== mdoH Glucans biosynthesis glucosyltransferase H in Klebsiella pneumoniae ==

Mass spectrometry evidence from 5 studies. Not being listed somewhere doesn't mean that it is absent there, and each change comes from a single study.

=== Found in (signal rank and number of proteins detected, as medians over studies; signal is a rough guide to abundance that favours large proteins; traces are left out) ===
  cultured cells	rank 670 of 1700 (5 studies, 620 to 920)

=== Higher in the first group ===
  PaDBS1R1 (5.8 µmol/L) vs untreated, in sensitive strain — PaDBS1R1-sensitive Klebsiella pneumoniae grown in LB medium — 1.6-fold (n=3)
  lyophilized vs flash-frozen cell pellets before bead-beating — cultured Klebsiella pneumoniae multi-drug resistant clinical isolate KC32 cells grown in LB broth — 3.1-fold (n=5)